ATAD2 – ATPase family AAA domain-containing protein 2, Homo sapiens (entries 1 to 232 of 697)

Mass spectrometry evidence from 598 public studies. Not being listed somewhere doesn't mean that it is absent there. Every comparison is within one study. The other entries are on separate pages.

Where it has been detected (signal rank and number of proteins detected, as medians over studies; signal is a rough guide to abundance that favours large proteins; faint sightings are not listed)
- D283 Med cells — rank 200 of 9600 (1 study)
- KBM-7 cells — rank 300 of 7500 (1 study)
- NALM-6 cells — rank 320 of 8100 (1 study)
- JJN-3 cells — rank 450 of 8400 (1 study)
- testis — rank 380 of 5700 (1 study)
- MEL202 R625G-DEG cells — rank 460 of 7900 (1 study)
- MDA-MB-231-LM2 cells — rank 400 of 5600 (1 study)
- cervical squamous cell carcinoma cells — rank 430 of 6300 (1 study)
- OCI-Ly1 cells — rank 560 of 7900 (1 study)
- SK-N-BE(2) cells (Homo sapiens with Human alphaherpesvirus 3) — rank 500 of 5600 (1 study)
- NCI-H1568 cells — rank 570 of 7200 (1 study)
- SK-BR-3 cells — rank 560 of 5600 (3 studies, 44 to 600)
- RC-K8 cells — rank 690 of 7800 (1 study)
- SNU-C5 cells (Homo sapiens with Escherichia coli) — rank 790 of 9100 (1 study)
- SEM cells — rank 760 of 8100 (1 study)
- NCI-H660 cells — rank 820 of 9500 (1 study)
- TIG-3 cells — rank 690 of 6700 (1 study)
- SK-MEL-2 cells — rank 700 of 6600 (1 study)
- SK-N-BE(2) cells — rank 670 of 5600 (1 study)
- SNU-C5 cells — rank 830 of 8000 (1 study)
- HLE-B3 cells — rank 700 of 4600 (1 study)
- MCF7 and T47D cells — rank 910 of 7400 (1 study)
- HaCaT cells (Homo sapiens with Human alphaherpesvirus 1) — rank 810 of 5800 (1 study)
- SKM-1 cells — rank 850 of 6000 (1 study)
- COR-L24 cells — rank 1000 of 8500 (1 study)
- KYSE-270 cells — rank 1000 of 8300 (1 study)
- RS4;11 cells — rank 900 of 5800 (1 study)
- ML-2 cells — rank 900 of 5800 (1 study)
- NCI-H929 cells — rank 1100 of 8500 (1 study)
- RD cells (Homo sapiens with Enterovirus A71) — rank 610 of 2600 (1 study)
- LNCaP AI cells — rank 1000 of 6700 (1 study)
- cancer cell lines — rank 1000 of 6900 (2 studies, 550 to 1500)
- MOLT-4 cells — rank 1000 of 6100 (1 study)
- prostate tumor orthograft (Homo sapiens with Mus musculus) — rank 700 of 3000 (1 study)
- TT cells — rank 1200 of 8100 (1 study)
- T-ALL cells — rank 940 of 4800 (2 studies, 750 to 1100)
- iPSC-derived neural stem cells — rank 530 of 1500 (1 study)
- SUP-T1 cells — rank 770 of 3100 (1 study)
- KMS-34 cells — rank 940 of 4700 (1 study)
- 1321N1 cells — rank 1400 of 11000 (1 study)
- embryoid bodies — rank 1200 of 7200 (1 study)
- Hep3B2.1-7 cells — rank 1200 of 6600 (1 study)
- KG-1 cells — rank 1100 of 6000 (1 study)
- HT-29 cells — rank 1200 of 7100 (6 studies, 230 to 2500)
- HPB-ALL cells — rank 830 of 3200 (1 study)
- U2OS cells — rank 1000 of 5000 (15 studies, middle half 450 to 1300)
- VM-Cub-1 cells — rank 720 of 2400 (1 study)
- HPAC cells — rank 1200 of 6100 (1 study)
- LM2 cells — rank 1300 of 7400 (1 study)
- ALL-SIL cells — rank 870 of 3300 (1 study)
- iPSC-derived neural stem cells (Homo sapiens with Zika virus) — rank 580 of 1500 (1 study)
- KARPAS-45 cells — rank 890 of 3400 (1 study)
- A673 cells — rank 1200 of 5900 (2 studies, 880 to 1500)
- T2 cells — rank 1100 of 4700 (1 study)
- PNT1A cells — rank 1100 of 5300 (1 study)
- BT-20 cells — rank 1400 of 8100 (1 study)
- Huh7 cells (Homo sapiens with Severe acute respiratory syndrome coronavirus 2) — rank 1400 of 7600 (1 study)
- iPSC-derived neural stem cells (Homo sapiens with Dengue virus) — rank 610 of 1500 (1 study)
- TEX cells — rank 1300 of 6800 (1 study)
- A549 cells (Homo sapiens with Simian adenovirus Y25 with Severe acute respiratory syndrome coronavirus 2) — rank 1300 of 6400 (1 study)
- OV231 cells — rank 1400 of 7200 (1 study)
- GP2d cells — rank 1300 of 6200 (1 study)
- LP-1 cells — rank 1500 of 8100 (1 study)
- HMC3 cells — rank 1500 of 8100 (2 studies, 1100 to 1900)
- ERα-CALUX cells — rank 1100 of 4700 (1 study)
- CCRF-CEM cells — rank 1000 of 3600 (1 study)
- BT-474 cells — rank 1300 of 6100 (3 studies, 600 to 2700)
- fibroblasts (Homo sapiens with Murine respirovirus) — rank 1500 of 7300 (1 study)
- OCI-AML5 cells — rank 1300 of 5900 (1 study)
- KG-1a cells — rank 1400 of 6000 (1 study)
- HSB-2 cells — rank 1000 of 3300 (1 study)
- RKO cells — rank 1400 of 5900 (7 studies, 290 to 3600)
- MelJuSo cells — rank 1400 of 6700 (1 study)
- iPSC-derived midbrain progenitor cells — rank 1400 of 6700 (1 study)
- MOLM-13 cells — rank 1400 of 5800 (3 studies, 1100 to 2100)
- P12-ICHIKAWA cells — rank 1000 of 3300 (1 study)
- Flp-In T-REx 293 cells — rank 1600 of 8300 (1 study)
- cultured breast cell line — rank 1500 of 6900 (1 study)
- Panc 10.05 cells — rank 1300 of 5500 (1 study)
- MAST109 cells — rank 1700 of 8700 (1 study)
- LOUCY cells — rank 1100 of 3600 (1 study)
- fibroblasts — rank 1600 of 7300 (3 studies, 1400 to 4000)
- diffuse intrinsic pontine glioma cells — rank 940 of 2600 (1 study)
- SU.86.86 cells — rank 1700 of 7900 (1 study)
- EOL-1 cells — rank 1400 of 5900 (1 study)
- ABC-1 cells — rank 1100 of 3300 (1 study)
- cultured cancer cells — rank 1700 of 8300 (1 study)
- ovarian clear cell carcinoma cells — rank 1500 of 6100 (1 study)
- UM-UC-3 cells — rank 1200 of 4100 (2 studies, 960 to 1500)
- MCF-7 cells — rank 1500 of 5900 (21 studies, middle half 890 to 2300)
- MOLT-16 cells — rank 1100 of 3400 (1 study)
- Huh7 cells (Homo sapiens with MERS coronavirus) — rank 1600 of 6900 (1 study)
- CD4+ CAR-T cells — rank 1400 of 5100 (1 study)
- CD4+ T cells — rank 1700 of 7700 (2 studies, 840 to 2600)
- HEL92.1.7 cells — rank 1500 of 5800 (1 study)
- THP-1 cells — rank 1500 of 5500 (10 studies, middle half 1200 to 2400)
- 22Rv1 cells — rank 1400 of 5200 (7 studies, 860 to 4200)
- PL-21 cells — rank 1500 of 5700 (1 study)
- OVCAR-8 cells — rank 1600 of 6300 (2 studies, 760 to 2500)
- Ewing sarcoma xenograft tumors (Homo sapiens with Mus musculus) — rank 1500 of 5600 (1 study)
- SIG-M5 cells — rank 1600 of 5800 (1 study)
- SeAx cells — rank 1200 of 3500 (1 study)
- PEO1 cells — rank 1700 of 6300 (1 study)
- SNU-423 cells — rank 1700 of 6600 (1 study)
- OE33 cells — rank 1600 of 5500 (1 study)
- HaCaT cells — rank 2000 of 8400 (3 studies, 790 to 4200)
- MV4-11 cells — rank 1800 of 6700 (5 studies, 1300 to 4400)
- PLB-985 cells — rank 1700 of 5900 (1 study)
- CD8+ CAR-T cells — rank 1800 of 6400 (1 study)
- C-28/I2 cells — rank 1400 of 3800 (1 study)
- HAP1 cells — rank 1900 of 7100 (11 studies, middle half 1100 to 2600)
- osteosarcoma cells — rank 1900 of 7100 (1 study)
- 293T cells — rank 2000 of 7600 (1 study)
- A549-hACE2 cells (Homo sapiens with Severe acute respiratory syndrome coronavirus 2) — rank 1900 of 6700 (1 study)
- 293T cells (Homo sapiens with Severe acute respiratory syndrome coronavirus 2) — rank 2000 of 7600 (1 study)
- renal proximal tubular epithelial cells (Homo sapiens with BK polyomavirus) — rank 2000 of 7500 (1 study)
- Huh7 cells (Homo sapiens with SARS coronavirus) — rank 1900 of 6500 (1 study)
- HSC-6 cells — rank 1300 of 3200 (1 study)
- Mono-Mac-6 cells — rank 1800 of 6000 (1 study)
- urothelial cells (Homo sapiens with BK polyomavirus) — rank 2100 of 7500 (1 study)
- MM6 cells — rank 1900 of 5900 (1 study)
- OPM-2 cells — rank 2200 of 8100 (1 study)
- OCI-AML2 cells — rank 1800 of 5200 (2 studies, 1400 to 2200)
- A549-hACE2 cells — rank 2000 of 6700 (1 study)
- MDA-MB-468 cells — rank 1900 of 6200 (4 studies, 1100 to 2800)
- Jurkat cells — rank 1900 of 6200 (13 studies, middle half 1300 to 2200)
- U937 cells — rank 1800 of 5400 (6 studies, 840 to 2200)
- PEER cells — rank 1400 of 3400 (1 study)
- OCI-AML3 cells — rank 1600 of 4300 (3 studies, 1400 to 2300)
- KCNR cells — rank 2300 of 8700 (1 study)
- LN-229 cells — rank 1300 of 2900 (1 study)
- OVCAR-3 cells — rank 2300 of 8700 (2 studies, 1800 to 2900)
- Mast97 cells — rank 2400 of 8700 (1 study)
- OMM2.3 cells — rank 1500 of 3300 (1 study)
- ME-1 cells — rank 1900 of 5800 (1 study)
- prostate cancer cells — rank 1700 of 4500 (4 studies, 650 to 2800)
- LS180 cells — rank 2700 of 11000 (1 study)
- gastric cancer cell lines — rank 2200 of 7500 (1 study)
- T cells — rank 1800 of 4600 (2 studies, 910 to 2600)
- HSMM-C3 cells — rank 1700 of 4100 (1 study)
- iPSC-derived podocytes — rank 1500 of 3400 (1 study)
- THP-1 cells (Homo sapiens with Semliki Forest virus) — rank 1900 of 4900 (1 study)
- U1 cells (Homo sapiens with Human immunodeficiency virus 1) — rank 2200 of 6400 (1 study)
- A1847 cells — rank 1800 of 4400 (1 study)
- NB4 cells — rank 2100 of 6000 (1 study)
- A375 cells — rank 2200 of 6500 (6 studies, 1400 to 3900)
- 1BR3-hTERT cells — rank 2300 of 7400 (1 study)
- T24 cells — rank 2400 of 7700 (2 studies, 1300 to 3600)
- SW1990 cells — rank 2300 of 7000 (1 study)
- AML cells — rank 2100 of 5800 (2 studies, 770 to 3400)
- WPMY-1 cells — rank 1500 of 3100 (1 study)
- HUVEC-CS cells — rank 2100 of 5900 (1 study)
- giant cell tumor of bone cells — rank 2300 of 7000 (1 study)
- Ewing sarcoma cells — rank 2400 of 7300 (1 study)
- A431 cells — rank 2500 of 8000 (2 studies, 1500 to 3600)
- acute myeloid leukemia cells — rank 1900 of 4300 (1 study)
- renal proximal tubular epithelial cells — rank 2500 of 7500 (1 study)
- neural progenitor cells — rank 2500 of 7300 (3 studies, 2200 to 3800)
- Huh7 cells — rank 2500 of 7400 (9 studies, middle half 1900 to 3500)
- urothelial cells — rank 2600 of 7500 (1 study)
- HT-1080 cells — rank 2700 of 8200 (3 studies, 2600 to 2800)
- HCT116 cells — rank 2400 of 6300 (21 studies, middle half 1600 to 2900)
- Merkel cell carcinoma xenograft tumor (Homo sapiens with Mus musculus) — rank 3100 of 11000 (1 study)
- vertebra bone marrow — rank 2200 of 5400 (1 study)
- HD-MB03 cells — rank 2000 of 4300 (2 studies, 1400 to 2600)
- LS1034 cells — rank 2700 of 7900 (1 study)
- Kasumi-1 cells — rank 2100 of 4500 (3 studies, 1600 to 2300)
- A549 cells (Homo sapiens with Influenza A virus) — rank 2900 of 8600 (3 studies, 930 to 3800)
- glioblastoma cells — rank 2600 of 6800 (2 studies, 930 to 4200)
- BE(2)-C cells — rank 2300 of 5400 (2 studies, 1700 to 2900)
- DKFZ-BT66 cells — rank 2400 of 5700 (1 study)
- Burkitt lymphoma tumor — rank 2200 of 4900 (1 study)
- A-498 cells — rank 2700 of 7400 (1 study)
- A431/CCKBR cells — rank 1900 of 3500 (1 study)
- MCF10A cells — rank 2500 of 6300 (5 studies, 1000 to 6500)
- HEK293 cells — rank 2700 of 7100 (28 studies, middle half 2400 to 3400)
- SET-2 cells — rank 2400 of 5900 (1 study)
- bone marrow mesenchymal stem cells — rank 2700 of 7100 (1 study)
- neuroblastoma cells — rank 2000 of 3800 (1 study)
- glioma stem cells — rank 2700 of 7000 (3 studies, 2500 to 3700)
- breast — rank 2400 of 5900 (1 study)
- SUM159PT cells — rank 2500 of 6000 (4 studies, 1000 to 3200)
- SD-1 cells — rank 2400 of 5700 (1 study)
- AC16 cells (Homo sapiens with Severe acute respiratory syndrome coronavirus 2) — rank 2100 of 4400 (1 study)
- K562 cells — rank 2700 of 6900 (16 studies, middle half 1900 to 3200)
- Calu-3 cells (Homo sapiens with Severe acute respiratory syndrome coronavirus 2) — rank 2800 of 7400 (3 studies, 2000 to 4800)
- breast tumor — rank 2000 of 3800 (2 studies, 1600 to 2300)
- Ramos cells — rank 2600 of 6600 (1 study)
- MM.1S cells — rank 2400 of 5600 (8 studies, middle half 1700 to 2900)
- MRC-5 cells — rank 1900 of 3500 (1 study)
- CHME3 cells — rank 2000 of 3800 (1 study)
- HEL cells — rank 2400 of 5500 (1 study)
- SK-MEL-28 cells — rank 3400 of 11000 (1 study)
- SCaBER cells — rank 2400 of 5400 (1 study)
- NB1 cells — rank 3000 of 8300 (2 studies, 2300 to 3600)
- RD cells — rank 2900 of 7700 (2 studies, 1900 to 3800)
- T-REx-293 cells — rank 2800 of 7100 (2 studies, 2600 to 2900)
- SKOV3-IP1 cells — rank 2600 of 6300 (1 study)
- fibroblasts (Homo sapiens with human cytomegalovirus) — rank 2700 of 6600 (1 study)
- RT-112 cells — rank 1700 of 2600 (1 study)
- MDA-MB-231 cells — rank 2500 of 5800 (20 studies, middle half 1700 to 3000)
- A549 cells (Homo sapiens with Influenza B virus) — rank 2400 of 5300 (1 study)
- CD34+ hematopoietic stem/progenitor cells — rank 2800 of 7000 (1 study)
- JeKo-1 cells — rank 2500 of 5500 (1 study)
- SH-SY5Y cells — rank 3000 of 8000 (10 studies, middle half 2100 to 3700)
- HepG2 cells — rank 2900 of 7400 (14 studies, middle half 2100 to 3300)
- H460 cells — rank 2800 of 6500 (1 study)
- N/TERT-1 keratinocytes — rank 2800 of 6900 (1 study)
- K029A cells — rank 2800 of 6600 (1 study)
- OV81.2 cells — rank 2900 of 7200 (1 study)
- AMO-1 cells — rank 1800 of 2600 (1 study)
- foreskin fibroblasts — rank 3000 of 7200 (1 study)
- B cells — rank 2400 of 4900 (2 studies, 1900 to 3000)
- LS174T cells — rank 2700 of 6000 (1 study)
- A549 cells (Homo sapiens with Human adenovirus C serotype 5) — rank 2600 of 5600 (1 study)
- MD55A3 cells — rank 3100 of 7700 (1 study)
- MIA PaCa-2 cells — rank 2800 of 6100 (5 studies, 830 to 4500)
- SW480 cells — rank 3200 of 7900 (5 studies, 1200 to 4000)
- pelvis bone marrow — rank 2600 of 5500 (1 study)
- UT-7 cells — rank 2700 of 5900 (1 study)
- SK-OV-3 cells — rank 2400 of 4400 (2 studies, 1600 to 3200)
- HL-60 cells — rank 2700 of 5700 (3 studies, 1500 to 2700)
- BT-549 cells — rank 3000 of 7200 (2 studies, 2600 to 3500)
- PANC-1 cells — rank 3200 of 7800 (3 studies, 3100 to 4300)
- VCaP cells — rank 3000 of 7100 (1 study)
- fibroblasts (Homo sapiens with Human betaherpesvirus 5) — rank 3000 of 6900 (1 study)
- iPSC-derived cardioids — rank 2400 of 4600 (1 study)
- Ishikawa cells — rank 3000 of 6800 (1 study)
- KM12 cells — rank 3000 of 6700 (1 study)
- SaOS-2 cells — rank 2700 of 5400 (2 studies, 1800 to 3500)
- HEK293T cells — rank 2900 of 6300 (23 studies, middle half 1800 to 3500)
- colon cancer cells — rank 2800 of 6100 (1 study)